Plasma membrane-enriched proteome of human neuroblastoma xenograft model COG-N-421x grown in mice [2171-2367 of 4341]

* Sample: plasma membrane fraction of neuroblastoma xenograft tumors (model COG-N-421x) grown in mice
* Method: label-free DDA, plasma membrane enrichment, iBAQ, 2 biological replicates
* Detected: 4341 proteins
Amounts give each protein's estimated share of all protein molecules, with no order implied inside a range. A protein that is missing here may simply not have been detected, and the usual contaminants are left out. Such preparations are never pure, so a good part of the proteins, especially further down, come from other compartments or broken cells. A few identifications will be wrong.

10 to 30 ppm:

| Gene name | Usual location |
| --- | --- |
| AAR2 |  |
| AARSD1 | cytoplasm |
| ACE | cell membrane and cytoplasm |
| ADK | nucleus and cytoplasm |
| ADSL |  |
| ADSS2 | cytoplasm and mitochondrion |
| AIDA |  |
| AKAP1 | mitochondrion |
| AP2S1 | cell membrane and membrane |
| AP3S1 | Golgi and cytoplasmic vesicle membrane |
| API5 | nucleus and cytoplasm |
| APPL1 | early endosome membrane and nucleus |
| ARL1 | Golgi and membrane |
| ARV1 | endoplasmic reticulum |
| ATAD3B | mitochondrion |
| ATL3 | endoplasmic reticulum |
| ATP2B2 | cell membrane and synapse |
| ATP6V1G2 | melanosome and cytoplasmic vesicle |
| ATRN | cell membrane and secreted |
| ATXN7L3B | cytoplasm |
| BZW1 |  |
| C2CD5 | cytoplasmic vesicle membrane and cytoplasm |
| CAPRIN1 | cytoplasm and cytoplasmic ribonucleoprotein granule |
| CASTOR2 | cytoplasm and cytosol |
| CAT | peroxisome |
| CBX5 | nucleus and chromosome |
| CD58 | cell membrane |
| CDC5L | nucleus and cytoplasm |
| CERS6 | endoplasmic reticulum |
| CHAMP1 | nucleus and chromosome |
| CHMP3 | cytoplasm and cytosol |
| CHST14 | Golgi |
| CIAPIN1 | cytoplasm and nucleus |
| CKAP5 | cytoplasm and cytoskeleton |
| CKS1B |  |
| CLMP | cell junction and tight junction |
| CLNS1A | cytoplasm and cytosol |
| CLPTM1 | membrane |
| COQ5 | mitochondrion |
| COQ7 | mitochondrion and nucleus |
| CPLX2 | cytoplasm and cytosol |
| CPPED1 | cytoplasm |
| CSRP2 | nucleus |
| CYGB | cytoplasm and nucleus |
| CYP20A1 | membrane |
| CYTH1 | cell membrane and cytoplasm |
| DAG1 | secreted and extracellular space |
| DBNL | cytoplasm and cytoskeleton |
| DFFA | cytoplasm |
| DHFR | mitochondrion and cytoplasm |
| DHRS13 | secreted |
| DNAJB6 | cytoplasm and perinuclear region |
| DRAP1 | nucleus |
| DYNC1LI1 | cytoplasm and chromosome |
| EFNB3 | membrane |
| EIF3D | cytoplasm |
| EMB | cell membrane and synapse |
| ENO3 | cytoplasm |
| EXOSC5 | nucleus and nucleolus |
| EXOSC6 | cytoplasm and nucleus |
| EXOSC8 | cytoplasm and nucleus |
| FMNL2 | cytoplasm |
| FTO | nucleus and cytoplasm |
| FTSJ3 | nucleus and nucleolus |
| FXR1 | cytoplasm and cytoplasmic ribonucleoprotein granule |
| GABRA3 | postsynaptic cell membrane and cell membrane |
| GET1 | endoplasmic reticulum |
| GFPT1 |  |
| GINS3 | nucleus and chromosome |
| GOLGB1 | Golgi |
| GPSM1 | cytoplasm and cytosol |
| GSTM2 | cytoplasm |
| H1-3 | nucleus and chromosome |
| HCFC1 | cytoplasm and nucleus |
| HGS | cytoplasm and early endosome membrane |
| HNRNPH3 | nucleus |
| HNRNPUL2 | nucleus |
| HSD11B2 | microsome and endoplasmic reticulum |
| ICMT | endoplasmic reticulum |
| KCNJ8 | membrane |
| KIAA2013 | membrane |
| KIF21A | cytoplasm and cytoskeleton |
| LAMB1 | secreted and extracellular space |
| LANCL2 | nucleus and cytoplasm |
| LARS1 | cytoplasm |
| LCP1 | cytoplasm and cytoskeleton |
| LLGL1 | early endosome membrane and Golgi |
| LMBRD2 | cell membrane |
| LPCAT3 | endoplasmic reticulum |
| LRRC40 |  |
| LRRC8B | cell membrane and endoplasmic reticulum |
| MFAP4 | secreted and extracellular space |
| MFN1 | mitochondrion and cytoplasm |
| MRC2 | membrane |
| MRPL41 | mitochondrion |
| MRPL44 | mitochondrion |
| MRPL46 | mitochondrion |
| MRPS30 | mitochondrion |
| MYL9 | cytoplasm and cytoskeleton |
| MYO1D | cytoplasm and perikaryon |
| NAA10 | cytoplasm and nucleus |
| NACAD | cytoplasm and nucleus |
| NIFK | nucleus and nucleolus |
| NPLOC4 | cytoplasm and cytosol |
| NRBP1 | cytoplasm and cell cortex |
| NUDT5 | nucleus |
| OGFOD3 | membrane |
| OXCT1 | mitochondrion |
| PAG1 | cell membrane |
| PBK |  |
| PCBP3 | cytoplasm |
| PCDH1 | cell junction and cell membrane |
| PCMT1 | cytoplasm and cytosol |
| PDCD6 | endoplasmic reticulum and cytoplasmic vesicle |
| PDZRN3 | synapse and cytoplasm |
| PGP |  |
| PICALM | cell membrane and membrane |
| PLAA | nucleus and cytoplasm |
| PLGRKT | cell membrane |
| PLPP6 | endoplasmic reticulum and nucleus |
| PMPCB | mitochondrion |
| PNPT1 | cytoplasm and mitochondrion |
| PPP2CB | cytoplasm and nucleus |
| PPP2R2A |  |
| PPP2R5D | cytoplasm and nucleus |
| PPP3CA | cytoplasm and cell membrane |
| PRKACG |  |
| PRKAR2B | cytoplasm and cell membrane |
| PRMT5 | cytoplasm and nucleus |
| PRPSAP2 |  |
| PRUNE1 | cytoplasm and nucleus |
| PSMD14 |  |
| PSMG3 |  |
| PTDSS2 | endoplasmic reticulum |
| PTPA | cytoplasm and nucleus |
| PXYLP1 | Golgi |
| RAB33B | Golgi and preautophagosomal structure membrane |
| RABGAP1 | cytoplasm and cytosol |
| RIC8A | cytoplasm and cell cortex |
| RPRD1B | nucleus |
| RPS6KA1 | nucleus and cytoplasm |
| RRAGC | cytoplasm and nucleus |
| S100A6 | nucleus and cytoplasm |
| SCFD1 | cytoplasm and endoplasmic reticulum |
| SF1 | nucleus |
| SF3A2 | nucleus |
| SH3GLB1 | cytoplasm and Golgi |
| SLC12A9 | cell membrane and lysosome |
| SLC18A3 | cytoplasmic vesicle and secretory vesicle |
| SLC1A2 | cell membrane |
| SLC25A40 | mitochondrion |
| SLC30A3 | cytoplasmic vesicle and secretory vesicle |
| SLC4A7 | basolateral cell membrane and apical cell membrane |
| SMARCA4 | nucleus |
| SMARCC1 | nucleus and cytoplasm |
| SMARCE1 | nucleus |
| SNRPC | nucleus |
| SNX5 | endosome and early endosome |
| SPG7 | mitochondrion |
| SPPL3 | endoplasmic reticulum and Golgi |
| SRSF11 | nucleus |
| STARD7 | mitochondrion |
| STAT3 | cytoplasm and nucleus |
| STX3 | apical cell membrane and nucleus |
| SUMF2 | endoplasmic reticulum |
| SUMO1 | nucleus and cytoplasm |
| SURF1 | mitochondrion |
| SYT2 | cytoplasmic vesicle and secretory vesicle |
| TBC1D15 | cytoplasm |
| TENM3 | cell membrane and cell projection |
| TIMM29 | mitochondrion |
| TM9SF1 | lysosome and cytoplasmic vesicle |
| TMEM104 | membrane |
| TMEM132E | membrane |
| TMEM181 | membrane |
| TMEM51 | membrane |
| TMTC3 | membrane and endoplasmic reticulum |
| TMTC4 | membrane and endoplasmic reticulum |
| TRABD |  |
| TRAM1L1 | endoplasmic reticulum |
| TSNAX | cytoplasm and perinuclear region |
| TSPYL5 |  |
| TTC4 | nucleus and nucleoplasm |
| TUBGCP3 | cytoplasm and cytoskeleton |
| TWF1 | cytoplasm and cytoskeleton |
| TWF2 | cytoplasm and cytoskeleton |
| UBE2G1 |  |
| UCK2 |  |
| USP30 | mitochondrion |
| VASN | membrane and secreted |
| VMA22 | endosome and lysosome |
| XPO7 | cytoplasm and nucleus |
| XPOT | nucleus and cytoplasm |
| XPR1 | cell membrane |
| YIF1A | endoplasmic reticulum and Golgi |
| ZDHHC17 | Golgi and cytoplasmic vesicle membrane |
| ZDHHC18 | Golgi |